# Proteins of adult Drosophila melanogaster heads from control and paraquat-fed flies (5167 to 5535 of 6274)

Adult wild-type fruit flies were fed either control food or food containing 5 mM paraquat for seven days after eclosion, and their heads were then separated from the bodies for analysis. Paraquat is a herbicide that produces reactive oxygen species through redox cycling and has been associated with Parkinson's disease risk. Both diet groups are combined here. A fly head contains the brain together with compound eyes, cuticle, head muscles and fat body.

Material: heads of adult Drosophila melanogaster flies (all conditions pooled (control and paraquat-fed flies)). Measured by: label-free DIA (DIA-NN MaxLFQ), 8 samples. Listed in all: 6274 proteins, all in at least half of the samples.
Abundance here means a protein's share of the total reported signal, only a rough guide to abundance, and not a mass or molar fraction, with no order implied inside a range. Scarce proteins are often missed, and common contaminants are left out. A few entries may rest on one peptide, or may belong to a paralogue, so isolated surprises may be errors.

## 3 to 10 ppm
- Abca3 ATP binding cassette subfamily A, isoform B
- Ack-like Activated Cdc42 kinase-like
- ADD1 DNA helicase
- AlaRS-m Alanine--tRNA ligase, mitochondrial
- Alg9 Alpha-1,2-mannosyltransferase Alg9
- aln FI04445p
- anon-EST:Posey105 Lysosomal dipeptide transporter MFSD1
- anon-EST:Posey267 Mitochondrial inner membrane protease subunit
- anon-EST:Posey64 Uncharacterized protein, isoform B
- anon-WO0140519.52 LD28380p
- anon-WO0172774.58 LD47970p
- arg Arginase
- Arip4 Helicase ARIP4
- Art3 Arginine methyltransferase 3, isoform A
- Asun Protein asunder
- Atg1 Non-specific serine/threonine protein kinase
- ave Protein aveugle
- bab1 Protein bric-a-brac 1
- ball Nucleosomal histone kinase 1
- baz Bazooka, isoform B
- BcDNA:GH05731 GH05731p
- BcDNA:LD21969 AT31036p
- BEST:LD10347 LD10347p
- BG:DS09218.3 GEO06505p1
- BORCS7 BLOC-1-related complex subunit 7
- Br140 Bromodomain-containing protein homolog
- Brf B-related factor 1
- bug Bunker gear
- c-SP48 GH06673p
- c-SP8 CLIP domain-containing serine protease
- cbc Protein CLP1 homolog
- Ccp84Ae Ccp84Ae
- Cdc23 Cell division cycle 23, isoform A
- Cdc2rk Cdc2-related kinase
- Cdk7 Cell division protein kinase 7
- cg10466 RNA-binding motif protein, X-linked 2
- CG11578 Uncharacterized protein, isoform A
- CG11837 Probable dimethyladenosine transferase
- CG12259 Protein FAM50 homolog
- CG12436 Adenylate cyclase
- CG13191 LYR motif-containing protein 2
- CG13513 IP04672p
- CG13886 LD06737p1
- CG14230 Probable RNA-binding protein CG14230
- CG1542 Probable rRNA-processing protein EBP2 homolog
- CG15743 Putative inositol monophosphatase 3
- CG1785 Ribosome biogenesis protein NOP53
- CG18632 Uncharacterized protein, isoform E
- CG18633 FI03229p
- CG30279 GH11358p
- CG30493;CG30496;l(2)08492 RE73310p
- CG31915 Glycosyltransferase 25 family member
- CG31957 Probable RNA-binding protein EIF1AD
- CG33172 tRNA (34-2'-O)-methyltransferase regulator WDR6
- CG3792 Mannose-P-dolichol utilization defect 1 protein homolog
- CG5917 Dipeptidase
- CG6550 Threonylcarbamoyladenosine tRNA methylthiotransferase
- CG6740 Uncharacterized protein, isoform I
- CG6911 IP01388p
- CG8414 Polynucleotide 5'-hydroxyl-kinase NOL9
- chn Protein charlatan
- cid Histone H3-like centromeric protein cid
- Cirl Latrophilin Cirl
- cnk Connector enhancer of KSR protein CNK
- cnn Centrosomin
- corn Cornetto, isoform C
- Crtc CREB-regulated transcription coactivator, isoform B
- CSN8 COP9 signalosome complex subunit 8
- CT17296 GH15286p
- CT7856 RE68558p
- CTCF CTCF
- cue Protein cueball
- CYC4 RING-type E3 ubiquitin transferase
- CycK Cyclin K, isoform A
- Cyp4aa1 Probable cytochrome P450 4aa1
- dbe KRR1 small subunit processome component homolog
- defl Integrator complex subunit 7
- Dgk Diacylglycerol kinase 1
- dgt1 KAT8 regulatory NSL complex subunit 2
- Dh44-R1 Diuretic hormone 44 receptor 1
- Dhdds Alkyl transferase
- Dim1 Thioredoxin-like protein
- dind Diamond
- DIP-gamma Dpr-interacting protein gamma
- Dmel\CG10089 Dual specificity protein phosphatase 15
- Dmel\CG10254 Uncharacterized protein, isoform A
- Dmel\CG10321 Uncharacterized protein, isoform B
- Dmel\CG10343 GM16226p
- Dmel\CG10435 LD44032p
- Dmel\CG10600 Uncharacterized protein, isoform B
- Dmel\CG10874 Uncharacterized protein, isoform D
- Dmel\CG11123 RH42110p
- Dmel\CG11523 GEO05133p1
- Dmel\CG11882 FI15955p1
- Dmel\CG1208 Uncharacterized protein, isoform C
- Dmel\CG12253 LD32974p
- Dmel\CG12320 AAR2 splicing factor homolog
- Dmel\CG12991 Uncharacterized protein, isoform E
- Dmel\CG13059 Uncharacterized protein
- Dmel\CG13384 Uncharacterized protein, isoform C
- Dmel\CG13398 FI23523p1
- Dmel\CG13654 Uncharacterized protein, isoform A
- Dmel\CG13685 Uncharacterized protein, isoform D
- Dmel\CG13795 FI17140p1
- Dmel\CG14186 GH12423p
- Dmel\CG14442 Uncharacterized protein, isoform A
- Dmel\CG15706 RE36877p
- Dmel\CG1582 Putative ATP-dependent RNA helicase DHX57
- Dmel\CG1620 Uncharacterized protein, isoform A
- Dmel\CG1636 LD42063p
- Dmel\CG1637 Purple acid phosphatase
- Dmel\CG16753 LD46404p
- Dmel\CG16989 HEAT repeat-containing protein 6
- Dmel\CG17219 Histidine protein methyltransferase 1 homolog
- Dmel\CG17271 Uncharacterized protein, isoform A
- Dmel\CG17776 GEO10196p1
- Dmel\CG18302 Lipase
- Dmel\CG18327 Uncharacterized protein, isoform A
- Dmel\CG2063 LP07727p
- Dmel\CG2875 LD21615p
- Dmel\CG30002 Peptidase S1 domain-containing protein
- Dmel\CG3097 RE43153p
- Dmel\CG3104 GH07239p
- Dmel\CG32176 Uncharacterized protein
- Dmel\CG32536 LD05272p
- Dmel\CG32603 RE22786p
- Dmel\CG33301 Uncharacterized protein, isoform A
- Dmel\CG3632 Phosphatidylinositol-3-phosphate phosphatase
- Dmel\CG3652 Protein YIPF
- Dmel\CG3808 RRM domain-containing protein
- Dmel\CG3907 GH07226p
- Dmel\CG42260 Uncharacterized protein, isoform E
- Dmel\CG42284 Uncharacterized protein, isoform D
- Dmel\CG4287 GH08991p
- Dmel\CG4409 Protein G12
- Dmel\CG4577 Uncharacterized protein, isoform B
- Dmel\CG4942 LD38503p
- Dmel\CG5281 RH69884p
- Dmel\CG5399 GH25158p
- Dmel\CG5516 RE18415p
- Dmel\CG5726 RE28271p
- Dmel\CG5776 LD25466p
- Dmel\CG6184 Uncharacterized protein, isoform F
- Dmel\CG6674 Protein TSSC4
- Dmel\CG6700 Uncharacterized protein, isoform A
- Dmel\CG6707 Phosphatidylinositol-4,5-bisphosphate 4-phosphatase
- Dmel\CG7139 Smr domain-containing protein
- Dmel\CG7369 FI23912p1
- Dmel\CG7488 GTPase Era, mitochondrial
- Dmel\CG7560 Methylenetetrahydrofolate reductase (NAD(P)H)
- Dmel\CG8001 Uncharacterized protein, isoform A
- Dmel\CG8079 LD27413p
- Dmel\CG8249 FI02132p
- Dmel\CG8312 FI05246p
- Dmel\CG8519 small monomeric GTPase
- Dmel\CG8543 Uncharacterized protein
- Dmel\CG8738 Peptidase S1 domain-containing protein
- Dmel\CG9147 Uncharacterized protein, isoform A
- Dmel\CG9411 LD45449p
- Dmel\CG9596 tRNA (adenine(58)-N(1))-methyltransferase non-catalytic subunit TRM6
- Dmel\CG9727 Uncharacterized protein, isoform B
- Dmel\CG9795 Uncharacterized protein, isoform E
- Dmel\CG9799 WD repeat-containing protein 55 homolog
- Dmel\CG9839 LD40589p
- Dmel\CG9992 GM01939p
- Dnaaf5 Dynein axonemal assembly factor 5
- Dpit47 DNA polymerase interacting tetratricopeptide repeat-containing, protein of 47 kDa
- dpr19 Defective proboscis extension response 19, isoform A
- dRbm7 RRM domain-containing protein
- dRNF34 Uncharacterized protein, isoform A
- DS00929.7 Fibrinogen C-terminal domain-containing protein
- dSLC5A3 LD47995p
- Dus2 Dihydrouridine synthase 2, isoform A
- Eaat2 Amino acid transporter
- Eaf6 Chromatin modification-related protein MEAF6
- EG:34F3.5 EG:34F3.5 protein
- EG:BACR25B3.6 RE44620p
- Fen1 Flap endonuclease 1
- FIG4 FIG4 phosphoinositide 5-phosphatase
- firl Short-chain dehydrogenase/reductase 3
- Fur1 Furin-like protease 1, isoforms 1/1-X/2
- GCC88 GRIP and coiled-coil domain containing 88 kDa
- GH10711 BcDNA.GH10711
- gi23171351 FI21235p1
- glu Structural maintenance of chromosomes protein
- GluRIB Glutamate receptor IB, isoform B
- Golgin84 Golgin-84
- GPHR Golgi pH regulator
- grh Protein grainyhead
- Grip91 Gamma-tubulin complex component 3
- GV1 GV1, isoform A
- Gyc76C Receptor-type guanylate cyclase Gyc76C
- hay General transcription and DNA repair factor IIH helicase/translocase subunit XPB
- Hayan Serine protease Hayan
- heix UbiA prenyltransferase domain-containing protein 1 homolog
- hep Dual specificity mitogen-activated protein kinase kinase hemipterous
- Hexim Hexamethylene bisacetamide inducible, isoform B
- hpo Serine/threonine-protein kinase hippo
- ida Anaphase-promoting complex subunit 5
- idc Identity crisis
- Iml1 GATOR complex protein Iml1
- INPP5E Inositol polyphosphate 5-phosphatase E
- IntS12 Integrator complex subunit 12
- Ipk2 Kinase
- Ir25a Ionotropic receptor 25a
- IscU Iron-sulfur cluster assembly enzyme IscU
- jigr1 Jing interacting gene regulatory 1, isoform A
- jim Jim, isoform F
- Jra Transcription factor Jra
- kar Karmoisin, isoform B
- Kcmf1 E3 ubiquitin-protein ligase Kcmf1
- Kdm4B Probable lysine-specific demethylase 4B
- kek1 Kekkon 1, isoform B
- kermit GH21964p
- key NF-kappa-B essential modulator
- kto Mediator of RNA polymerase II transcription subunit 12
- Ku80 ATP-dependent DNA helicase II subunit 2
- l(3)72Dn Lethal (3) 72Dn, isoform B
- lbk Lambik
- lilli AF4/FMR2 family member lilli
- Liprin-beta AT31531p
- Lk6 non-specific serine/threonine protein kinase
- Lrrk Non-specific serine/threonine protein kinase
- mAChR-A Muscarinic acetylcholine receptor DM1
- mAChR-B Muscarinic acetylcholine Receptor, B-type, isoform A
- Mad Protein mothers against dpp
- Magi LD27118p
- Mal-A6 Maltase A6, isoform C
- mbl Protein muscleblind
- Mct1 EG:103B4.3 protein
- mdcds_12730 Uncharacterized protein, isoform D
- mdlc CG4973 protein
- MED1 Mediator of RNA polymerase II transcription subunit 1
- MED19 Mediator of RNA polymerase II transcription subunit 19
- MED4 Mediator of RNA polymerase II transcription subunit 4
- MED6 Mediator of RNA polymerase II transcription subunit 6
- MED8 Mediator of RNA polymerase II transcription subunit 8
- Meltrin ADAM metalloprotease
- Mettl9 GH17155p
- Mgat4a Alpha-1,3-mannosyl-glycoprotein 4-beta-N-acetylglucosaminyltransferase a, isoform A
- Mlc-c Myosin-2 essential light chain
- Mnr GH09530p
- Mocs3 Adenylyltransferase and sulfurtransferase MOCS3
- morgue E2 ubiquitin-conjugating enzyme
- MrgBP MRG/MORF4L binding protein
- mrj Mrj, isoform E
- mst Protein misato
- Mterf4 RE18748p
- mthl5 Probable G-protein coupled receptor Mth-like 5
- mthl9 Probable G-protein coupled receptor Mth-like 9
- Mvb12 ESCRT-I complex subunit MVB12A
- Mvl Protein Malvolio
- Myd88 LD20892p
- N Neurogenic locus Notch protein
- Ncoa6 Nuclear receptor coactivator 6, isoform F
- Ndfip Nedd4 family interacting protein
- Nepl16 FI20018p1
- NEST:bs33f03 GPN-loop GTPase 3
- neur Protein neuralized
- NKAIN Sodium/potassium-transporting ATPase subunit beta-1-interacting protein
- Nlg3 Neuroligin 3, isoform B
- Nlg4 Neuroligin 4, isoform F
- Noc1 Nucleolar complex protein 1
- Nprl2 GATOR complex protein NPRL2
- Obp56g Odorant-binding protein 56g
- onecut Homeobox protein onecut
- ORE-8 GH20226p
- p8 RH17958p
- PAN2 PAN2-PAN3 deadenylation complex catalytic subunit PAN2
- PAN3 PAN2-PAN3 deadenylation complex subunit PAN3
- pasha LD23072p
- PDCD-5 GEO07442p1
- Pdp1 GH27708p
- Pdss2 Decaprenyl diphosphate synthase subunit 2, isoform A
- Pex1 Peroxin-1
- Pex6 Peroxin 6, isoform D
- Pez Pez, isoform A
- Pgant6 N-acetylgalactosaminyltransferase 6
- PIG-L N-acetylglucosaminylphosphatidylinositol deacetylase
- pippin RH09188p
- Pka-C3 cAMP-dependent protein kinase catalytic subunit 3
- PLCXD Phosphatidylinositol-specific phospholipase C X domain containing, isoform A
- PNUTS Phosphatase 1 nuclear targeting subunit, isoform D
- ppk26 Pickpocket 26
- prd1 FI23955p1
- Ptip PAX transcription activation domain interacting protein
- PTP-ER Protein tyrosine phosphatase ERK
- Ptp36E Protein tyrosine phosphatase 36E, isoform A
- Pus10 Putative tRNA pseudouridine synthase Pus10
- put Serine/threonine-protein kinase receptor
- px Plexus, isoform A
- Pxd Peroxidase
- Q9VNB7 Uncharacterized protein, isoform A
- Rab40 RE54550p
- rad50 DNA repair protein RAD50
- Ranbp21 LD26789p
- RasGAP1 GTPase-activating protein
- Rassf LD40758p
- Rbm13 Protein MAK16 homolog
- Reg-5 Rhythmically expressed gene 5 protein
- Rexo5 LD29573p
- RhoGAP15B Rho GTPase activating protein at 15B, isoform C
- rig Gem-associated protein 5
- Rnf11 GEO07743p1
- rnh1 Ribonuclease H1
- Rpp30 GH06023p
- Rrp45 Exosome complex component RRP45
- Rrp47 Nuclear nucleic acid-binding protein C1D
- rumi O-glucosyltransferase rumi
- SCAP Sterol regulatory element-binding protein cleavage-activating protein
- SCCRO3 DCN1-like protein 3
- SCCRO4 DCN1-like protein 4
- scpr-A SCP-containing protein A
- scrape Transcriptional repressor scratch 1
- SecS O-phosphoseryl-tRNA(Sec) selenium transferase
- sei GH12235p
- Sesn Sestrin homolog
- Shark Tyrosine-protein kinase Shark
- side-II Sidestep II, isoform A
- skd Mediator of RNA polymerase II transcription subunit 13
- sl 1-phosphatidylinositol 4,5-bisphosphate phosphodiesterase gamma
- slif LD37241p
- slpr Mitogen-activated protein kinase kinase kinase
- Smr Smrter, isoform G
- Smurf E3 ubiquitin-protein ligase Smurf1
- Snup Snurportin-1
- SPARC BM-40
- spict Spichthyin, isoform B
- Sr-CI SR-CI
- SREBP LP12374p
- Srpk79D Serine-arginine protein kinase at 79D, isoform K
- ssp LD31163p
- stck LIM domain-containing protein
- step MIP16918p
- Stlk STE20-related kinase adapter protein stlk
- stumps Stumps, isoform E
- stw Straw, isoform G
- T48 GM18993p
- Tango2 Transport and Golgi organization protein 2
- tapas Tapas, isoform B
- Targ1 ADP-ribose glycohydrolase OARD1
- tartan/capricious-like RE09008p
- TBC1D5 GH10459p
- Tdc1 FI02861p
- Teh3 RT03134p
- TfIIEalpha Transcription initiation factor IIE subunit alpha
- tgo Aryl hydrocarbon receptor nuclear translocator homolog
- THADA tRNA (32-2'-O)-methyltransferase regulator THADA
- Tim10 Mitochondrial import inner membrane translocase subunit Tim10
- Timm29 RE03721p
- Tl Protein toll
- Tmem43 Transmembrane protein 43 homolog
- TMPK Thymidylate kinase
- toc Toucan, isoform A
- Tpst Protein-tyrosine sulfotransferase
- Trim9 E3 ubiquitin-protein ligase TRIM9
- trv Trivet, isoform I
- tub Protein Tube
- Ugt316A1 LD38128p
- UKL Peptidyl-prolyl cis-trans isomerase
- Upf3 FI21285p1
- Vhl Protein Vhl
- Vostok LD26477p
- Vps28 Vacuolar protein sorting-associated protein 28 homolog
- Yeti Bucentaur
- yki Transcriptional coactivator yorkie
- YL-1 Vacuolar protein sorting-associated protein 72 homolog
- Zmynd8 MYND-type zinc finger-containing chromatin reader Zmynd8
- Zyx Zyx102 protein